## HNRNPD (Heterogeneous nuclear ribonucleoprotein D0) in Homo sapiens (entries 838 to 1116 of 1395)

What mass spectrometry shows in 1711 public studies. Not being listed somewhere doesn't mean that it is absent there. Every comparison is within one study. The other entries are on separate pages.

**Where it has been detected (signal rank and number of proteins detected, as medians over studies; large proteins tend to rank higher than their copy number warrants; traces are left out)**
hepatocytes  rank 740 of 3500 (7 studies, 540 to 840)
tear fluid  rank 650 of 2700 (6 studies, 380 to 1000)
bone marrow-derived mesenchymal stromal cells  rank 320 of 650 (1 study)
vertebra bone marrow  rank 960 of 5400 (1 study)
endometrial organoids  rank 420 of 1100 (1 study)
interventricular septum  rank 960 of 5400 (1 study)
hCMEC/D3 cells  rank 970 of 5500 (2 studies, 49 to 1900)
adipocytes  rank 800 of 3700 (2 studies, 380 to 1200)
amniotic fluid cells  rank 620 of 2200 (2 studies, 84 to 1200)
kidney  rank 690 of 2700 (10 studies, middle half 390 to 850)
gingival crevicular fluid (Homo sapiens with microbial community)  rank 660 of 2500 (1 study)
left atrial appendage  rank 620 of 2200 (1 study)
type 1 skeletal muscle fibers  rank 590 of 1900 (1 study)
sputum  rank 510 of 1400 (4 studies, 250 to 920)
intestinal organoids  rank 470 of 1200 (2 studies, 120 to 820)
SUIT-2.028 cells  rank 570 of 1700 (1 study)
uterosacral ligament  rank 410 of 870 (1 study)
saliva (microbial community with Homo sapiens)  rank 470 of 1100 (1 study)
HFF cells infected with parasites (Toxoplasma gondii with Homo sapiens)  rank 890 of 4000 (1 study)
lymph node perfusate  rank 540 of 1500 (1 study)
macrophages  rank 840 of 3600 (2 studies, 480 to 1200)
outer annulus fibrosus  rank 550 of 1500 (1 study)
exocrine pancreas parenchyma  rank 700 of 2500 (1 study)
saliva  rank 450 of 980 (2 studies, 380 to 520)
drain fluid  rank 550 of 1500 (1 study)
soleus muscle  rank 1000 of 4700 (2 studies, 680 to 1300)
prefrontal cortex  rank 600 of 1600 (3 studies, 500 to 600)
cervical squamous cell carcinoma cells  rank 1200 of 6300 (1 study)
gastric tumor tissue immune cells  rank 600 of 1600 (1 study)
carotid atherosclerotic plaque  rank 820 of 3000 (2 studies, 750 to 900)
bronchoalveolar lavage fluid (Homo sapiens with Severe acute respiratory syndrome coronavirus 2)  rank 400 of 720 (1 study)
surgical drain fluid  rank 620 of 1700 (1 study)
brainstem  rank 960 of 4000 (1 study)
alveoli  rank 570 of 1400 (1 study)
skeletal muscle  rank 690 of 2000 (16 studies, middle half 570 to 860)
infrarenal aorta  rank 740 of 2300 (1 study)
heart left ventricle  rank 910 of 3100 (5 studies, 700 to 1500)
amygdala  rank 680 of 1700 (1 study)
right ventricle myocardium  rank 850 of 2600 (1 study)
intervertebral disc (Homo sapiens with Mycobacterium tuberculosis)  rank 640 of 1400 (1 study)
tubulointerstitium  rank 620 of 1300 (1 study)
SGBS preadipocytes  rank 890 of 2600 (1 study)
left ventricle myocardium  rank 730 of 1700 (2 studies, 460 to 1000)
bile  rank 810 of 2000 (2 studies, 590 to 1000)
2-cell embryo  rank 1400 of 6100 (1 study)
myocardium  rank 1000 of 2800 (1 study)
germinal vesicle oocytes  rank 1500 of 6000 (1 study)
trigeminal ganglion  rank 920 of 2300 (1 study)
iris  rank 1000 of 2800 (1 study)
appendix  rank 880 of 2000 (1 study)
meninges  rank 1000 of 2800 (2 studies, 580 to 1500)
BJ fibroblasts  rank 990 of 2500 (1 study)
mural thrombus  rank 830 of 1700 (1 study)
mesangial cells  rank 1700 of 6800 (1 study)
skull  rank 1300 of 4200 (2 studies, 720 to 1900)
HFE145 cells  rank 1000 of 2400 (1 study)
adrenal medulla  rank 1000 of 2400 (1 study)
urine  rank 1000 of 2300 (1 study)
sperm  rank 1400 of 4500 (4 studies, 860 to 3200)
RMG-1 cells  rank 1100 of 2500 (1 study)
K029A cells  rank 1800 of 6600 (1 study)
temporal artery  rank 1500 of 4200 (1 study)
osteoblasts  rank 2000 of 7100 (1 study)
OKF6/TERT1 cells  rank 1600 of 4100 (1 study)
MCF7-TR cells  rank 890 of 1300 (1 study)
MKN45 cells  rank 1200 of 2400 (1 study)
AML blasts  rank 1900 of 5800 (2 studies, 70 to 3700)
low-grade serous ovarian cancer cells  rank 1500 of 3400 (1 study)
gastric tumor stroma  rank 1000 of 1500 (1 study)
gastric tumor tissue  rank 1000 of 1500 (1 study)
skeletal muscle fibers  rank 1200 of 2200 (5 studies, 710 to 1300)
infected red blood cells (Plasmodium falciparum with Homo sapiens)  rank 1200 of 1900 (1 study)
NUGC-4 cells  rank 1300 of 2300 (1 study)
entorhinal cortex  rank 2000 of 4800 (1 study)
pleura  rank 2200 of 5500 (1 study)
occipital artery  rank 1900 of 4200 (1 study)
telencephalic organoids  rank 2300 of 5900 (1 study)
dental plaque (microbial community with Homo sapiens)  rank 1600 of 2500 (1 study)
blood platelets  rank 2200 of 3700 (2 studies, 2100 to 2200)
lung microvascular endothelial cells  rank 2600 of 4600 (1 study)
blood  rank 2400 of 3400 (1 study)
CA1 region of hippocampus  rank 3000 of 5300 (1 study)
perirhinal cortex  rank 2900 of 4900 (1 study)

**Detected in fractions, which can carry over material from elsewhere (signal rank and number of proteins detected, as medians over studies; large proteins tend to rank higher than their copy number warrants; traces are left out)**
HEK293 cells, nucleoplasm  rank 13 of 3700 (2 studies, 9 to 17)
BEAS-2B cells, nucleus  rank 18 of 3600 (1 study)
HEK293 cells, nucleus  rank 11 of 1200 (1 study)
REH cells, nucleus  rank 12 of 1400 (1 study)
MDA-MB-231 cells, nucleus  rank 28 of 4600 (1 study)
Jurkat cells, nucleus  rank 19 of 1900 (1 study)
RPE1 cells, DNA-protein cross-links  rank 21 of 2200 (1 study)
HEK293F cells, nucleus  rank 33 of 5100 (1 study)
HD-MB03 cells, nucleus  rank 22 of 2200 (1 study)
KU812 cells, RNA-binding proteome  rank 18 of 1400 (1 study)
A549 cells, nucleus  rank 19 of 1500 (1 study)
U2OS cells, chromatin  rank 30 of 3600 (2 studies, 25 to 35)
HEK293 cells, chromatin  rank 34 of 4500 (1 study)
U2OS cells, nucleus  rank 26 of 2300 (2 studies, 14 to 37)
HAP1 cells, nucleus  rank 28 of 2400 (1 study)
kidney organoids, cellular fraction  rank 39 of 4100 (1 study)
OE21 cells, culture medium  rank 23 of 1200 (1 study)
kidney organoids, extracellular matrix  rank 43 of 3500 (1 study)
THP-1 cells, culture medium  rank 32 of 2000 (1 study)
KBM-7 cells, chromatin  rank 43 of 3200 (1 study)
naive pluripotent stem cells, chromatin  rank 57 of 5600 (1 study)
SU-DHL-5 cells, chromatin  rank 45 of 3400 (1 study)
foreskin fibroblasts, nucleus  rank 52 of 4500 (1 study)
BLaER1 cells, chromatin  rank 61 of 4800 (1 study)
fetal cortex cerebroids, cellular CHAPS-soluble fraction  rank 50 of 2700 (1 study)
activated naive B cells, organelles  rank 23 of 470 (1 study)
frontal cortex, sarkosyl-insoluble fraction  rank 52 of 2100 (1 study)
HCT116 cells, nucleoli  rank 36 of 970 (1 study)
breast cancer cell lines, culture medium  rank 45 of 1500 (1 study)
engineered vascular tissue, soluble extract  rank 110 of 8100 (1 study)
NGP cells, plasma membrane  rank 90 of 5500 (1 study)
glioblastoma cells, mitochondria-associated membranes  rank 110 of 7500 (1 study)
neuroblastoma tumoroids, culture medium  rank 44 of 1200 (1 study)
engineered vascular tissue, ECM-enriched extract (guanidine)  rank 120 of 7800 (1 study)
16HBE14o- cells, microvesicles  rank 81 of 3800 (1 study)
HCT116 cells, culture medium  rank 69 of 2400 (2 studies, 64 to 74)
HEK293F cells, sucrose cushion pellet  rank 65 of 2000 (1 study)
umbilical vein endothelial cells, mitochondria  rank 79 of 2900 (1 study)
coronary artery endothelial cells, nucleus  rank 51 of 1200 (1 study)
LoVo cells, culture medium  rank 73 of 2100 (1 study)
1411H cells, culture medium  rank 50 of 990 (1 study)
RPE1 cells, chromatin  rank 110 of 4600 (1 study)
HEK293 cells, Sarkosyl-soluble fraction  rank 96 of 3300 (1 study)
rhabdomyosarcoma cells, membranes  rank 110 of 4500 (1 study)
fibroblasts, nucleus  rank 140 of 6600 (1 study)
fibroblasts, nucleus (Homo sapiens with Murine respirovirus)  rank 140 of 6600 (1 study)
umbilical vein endothelial cells, mitochondria (Homo sapiens with Acinetobacter baumannii)  rank 89 of 2600 (1 study)
COLO 205 cells, culture medium  rank 86 of 2200 (1 study)
apoptotic bodies, extracellular vesicles  rank 92 of 2200 (1 study)
HEK293F cells, cytosol  rank 110 of 2900 (1 study)
HEK293F cells, cytoplasm  rank 150 of 5700 (1 study)
SH-SY5Y cells, extracellular neuromelanin-like granules  rank 89 of 1900 (1 study)
activated naive B cells, membranes  rank 35 of 290 (1 study)
U2OS cells, microtubule-enriched residue  rank 120 of 2800 (1 study)
retina, lysis buffer extract  rank 150 of 4400 (1 study)
activated naive B cells, nucleus  rank 21 of 86 (1 study)
MDS-L cells, nucleus  rank 110 of 2400 (1 study)
MOLM-13 cells, mitochondria  rank 110 of 2100 (1 study)
pancreatic cancer cell lines, nucleus  rank 130 of 2800 (1 study)
Man-13 embryonic stem cells, culture medium  rank 120 of 2300 (1 study)
HNSCC cell lines, culture medium  rank 130 of 3000 (1 study)
LS1034 cells, culture medium  rank 180 of 5700 (1 study)
Huh7 cells, culture medium  rank 94 of 1400 (1 study)
aorta, heparin cation exchange peak  rank 110 of 1900 (1 study)
KG-1a cells, SMA-resistant membranes  rank 130 of 2700 (1 study)
RKO cells, culture medium  rank 120 of 2200 (1 study)
LN-308 cells, culture medium  rank 85 of 1100 (1 study)
HL-60 cells, SMA-resistant membranes  rank 98 of 1400 (1 study)
HEK293T cells, FUS droplets  rank 130 of 2400 (1 study)
HT-29 cells, culture medium  rank 120 of 2200 (1 study)
K562 cells, lysosomes  rank 160 of 3700 (1 study)
activated naive B cells, cytoplasm  rank 65 of 560 (1 study)
MEG-01 cells, secretome  rank 140 of 2300 (1 study)
MIA PaCa-2 cells, membranes  rank 130 of 2300 (1 study)
HEK293F cells, microsomes  rank 170 of 3500 (1 study)
cerebral cortex, sarkosyl-insoluble fraction  rank 120 of 1800 (1 study)
HCT116 cells, nucleus  rank 160 of 3100 (4 studies, 42 to 560)
LoVo cells, extracellular vesicles  rank 130 of 2000 (1 study)
16HBE14o- cells, microvesicles (Homo sapiens with Mycobacteroides abscessus)  rank 200 of 4500 (1 study)
brain microvascular endothelial cells, culture medium  rank 120 of 1700 (1 study)
HUVEC, culture medium  rank 170 of 3100 (1 study)
MIA PaCa-2 cells, culture medium  rank 150 of 2500 (3 studies, 140 to 260)
prostate cancer cells, culture medium  rank 180 of 3600 (2 studies, 95 to 270)
HepG2 cells, culture medium  rank 100 of 1100 (1 study)
pancreatic ductal adenocarcinoma cells, secretome  rank 180 of 3100 (1 study)
NCI-H358 tumoroids, extracellular matrix extract  rank 160 of 2500 (1 study)
tumoroids, culture medium  rank 88 of 760 (1 study)
AC16 cells, extracellular vesicles  rank 140 of 2000 (1 study)
HEK293 cells, culture medium  rank 160 of 2500 (1 study)
colorectal cancer organoids, culture medium  rank 200 of 3700 (1 study)
HEK293 cells, exported nanoparticle-condensate complexes  rank 160 of 2500 (1 study)
T98G cells, culture medium  rank 70 of 450 (1 study)
induced pluripotent stem cells, culture medium  rank 130 of 1600 (1 study)
retina, RIPA buffer extract  rank 220 of 4600 (1 study)
foreskin fibroblasts, cytoplasm  rank 260 of 5900 (1 study)
Huh7 cells, nucleus  rank 220 of 4200 (1 study)
SW480 cells, culture medium  rank 210 of 3700 (2 studies, 170 to 240)
HCT116 cells, extracellular vesicles  rank 150 of 1800 (1 study)
LN-18 cells, culture medium  rank 79 of 510 (1 study)
iPSC-derived cortical neurons, insoluble fraction  rank 200 of 3200 (1 study)
16HBE14o- cells, extracellular vesicles  rank 100 of 830 (1 study)
Huh7 cells, polysomes (Homo sapiens with Poliovirus)  rank 110 of 990 (1 study)
H2228 cells, culture medium  rank 130 of 1300 (1 study)
HEK293 cells, extracellular vesicles  rank 99 of 770 (1 study)
HS-5 cells, culture medium  rank 160 of 1900 (1 study)
stomach, ultrafiltrate below 10 kDa  rank 150 of 1700 (1 study)
H1703 cells, culture medium  rank 120 of 1100 (1 study)
KM12L4a cells, culture medium  rank 190 of 2700 (1 study)
NCI-H2081 cells, culture medium  rank 140 of 1400 (1 study)
U2OS cells, mitochondrial membranes  rank 230 of 3600 (1 study)
virions (Zaire ebolavirus with Homo sapiens)  rank 220 of 3300 (1 study)
fetal cortex cerebroids, soluble ECM fraction  rank 200 of 2800 (1 study)
HL-60 cells, nucleus  rank 150 of 1600 (2 studies, 46 to 260)
K562 cells, NP-40-soluble fraction  rank 280 of 5400 (1 study)
Caco-2 cells, culture medium  rank 180 of 2100 (2 studies, 170 to 180)
MDA-MB-231 cells, cytosol  rank 250 of 4200 (1 study)
retina, extracellular vesicles  rank 140 of 1300 (1 study)
U937 cells, culture medium  rank 180 of 2100 (1 study)
NALM-6 cells, SMA-resistant membranes  rank 97 of 580 (1 study)
HAP1 cells, mitochondria  rank 220 of 2700 (1 study)
Expi293F cells, extracellular vesicles  rank 220 of 2900 (1 study)
pancreatic cancer cells, culture medium  rank 150 of 1300 (1 study)
fibroblasts, culture medium  rank 170 of 1700 (1 study)
trophectoderm stem cells, nanovesicles  rank 190 of 2100 (1 study)
3D bone model, culture medium  rank 200 of 2300 (1 study)
circulating angiogenic cells, culture medium  rank 140 of 1100 (1 study)
Huh7 cells, polysomes  rank 140 of 990 (1 study)
THP-1 macrophages, culture medium  rank 150 of 1200 (3 studies, 110 to 210)
cancer-associated myofibroblasts, culture medium  rank 140 of 1000 (1 study)
LNCaP cells, extracellular vesicles  rank 270 of 3800 (1 study)
JEG-3 cells, extracellular vesicles (Homo sapiens with Zika virus)  rank 180 of 1600 (1 study)
brain microvascular endothelial cells, extracellular vesicles  rank 210 of 2200 (2 studies, 140 to 280)
pancreatic cancer cell lines, cell surface  rank 280 of 3600 (1 study)
OMM2.5 cells, extracellular vesicles  rank 190 of 1600 (1 study)
MDA-MB-231 cells, culture medium  rank 240 of 2700 (3 studies, 240 to 350)
WI-26 fibroblasts, culture medium  rank 210 of 2000 (1 study)
SW480 cells, extracellular vesicles  rank 210 of 2000 (1 study)
HEK293 cells, polysome fractions 9-10  rank 260 of 2900 (1 study)
breast cancer bone metastatic cells, Dact1 condensates  rank 160 of 1100 (1 study)
COLO 205 cells, extracellular vesicles  rank 220 of 2100 (1 study)
colorectal cancer cell lines, culture medium  rank 310 of 4100 (1 study)
Kelly cells, culture medium  rank 130 of 690 (1 study)
glioblastoma cells, culture medium  rank 230 of 2300 (2 studies, 230 to 240)
pancreatic cancer stem cells, culture medium  rank 180 of 1400 (1 study)
A549 cells, culture medium  rank 260 of 2900 (2 studies, 250 to 280)
NCCIT cells, membranes  rank 300 of 3400 (1 study)
pancreatic cancer cell lines, culture medium  rank 280 of 2900 (2 studies, 240 to 320)
MCF10A cells, extracellular vesicles  rank 190 of 1300 (2 studies, 150 to 230)
H1975 cells, culture medium  rank 180 of 1200 (1 study)
SW1573 cells, culture medium  rank 160 of 970 (1 study)
HCT116 cells, membranes  rank 290 of 3100 (2 studies, 260 to 310)
C-33 A cells, cytoplasm  rank 250 of 2300 (1 study)
U2OS cells, mitochondria-enriched membranes  rank 330 of 3900 (1 study)
NB-19 cells, culture medium  rank 140 of 750 (1 study)
SH-SY5Y cells, cell surface  rank 250 of 2300 (1 study)
myotubes, culture medium  rank 270 of 2500 (1 study)
H69AR cells, membranes  rank 160 of 830 (1 study)
Jurkat cells, SMA-resistant membranes  rank 210 of 1500 (1 study)
RS4;11 cells, cell surface  rank 280 of 2600 (1 study)
Huh7 cells, polysomes (Homo sapiens with Zika virus)  rank 170 of 960 (1 study)
H522 cells, culture medium  rank 200 of 1300 (1 study)
PC-3 cells, extracellular vesicles  rank 330 of 3600 (1 study)
iPSC-derived astrocytes, culture medium  rank 320 of 3100 (1 study)
PANC-1 cells, culture medium  rank 260 of 2200 (2 studies, 180 to 350)
lung cancer cell lines, culture medium  rank 360 of 4100 (1 study)
dental pulp stem cells, culture medium  rank 270 of 2300 (1 study)
BEAS-2B cells, cytoplasm  rank 350 of 3800 (1 study)
spinal microtissues, culture medium  rank 170 of 830 (1 study)
HCC4018 cells, culture medium  rank 220 of 1500 (1 study)
placenta, extracellular matrix  rank 190 of 1100 (1 study)
JEG-3 cells, extracellular vesicles  rank 240 of 1600 (1 study)
A431 cells, culture medium  rank 200 of 1100 (1 study)
MDA-MB-231 cells, membranes  rank 380 of 4300 (1 study)
SiHa cells, cytoplasm  rank 270 of 2200 (1 study)
MCF7 cells, cytosol  rank 170 of 810 (1 study)
HepaRG cells, culture medium  rank 160 of 640 (1 study)
induced pluripotent stem cells, mitochondria-enriched membranes  rank 360 of 3300 (1 study)
MDA-MB-468 cells, culture medium  rank 310 of 2400 (1 study)
cerebral cortex, insoluble fraction  rank 220 of 1200 (1 study)
nasal epithelial cells, mucus  rank 400 of 4000 (1 study)
hippocampus, lysis buffer extract  rank 420 of 4300 (1 study)
neutrophils, cytosol  rank 250 of 1500 (1 study)
H3255 cells, culture medium  rank 190 of 840 (1 study)
Huh7 cells, polysomes (Homo sapiens with Dengue virus)  rank 200 of 880 (1 study)
HEK293 cells, soluble fraction  rank 430 of 4300 (1 study)
bronchial epithelial cells, mucus  rank 420 of 4000 (1 study)
wound fluid, peptide fraction (<30 kDa filtrate)  rank 190 of 840 (1 study)
lung, insoluble fraction  rank 250 of 1400 (1 study)
iPSC-derived cardiac fibroblast matrix, decellularized extracellular matrix  rank 500 of 5700 (1 study)
mammary epithelial cells, ribosomes  rank 200 of 880 (1 study)
MCF7 cells, nucleus  rank 210 of 980 (1 study)
hippocampus, RIPA buffer extract  rank 440 of 4200 (1 study)
kidney tubulointerstitium, extracellular matrix-enriched fraction  rank 270 of 1500 (1 study)
HT-29 cells, extracellular vesicles  rank 330 of 2300 (1 study)
HCC4011 cells, culture medium  rank 200 of 850 (1 study)
fibroblasts, mitochondria  rank 340 of 2300 (1 study)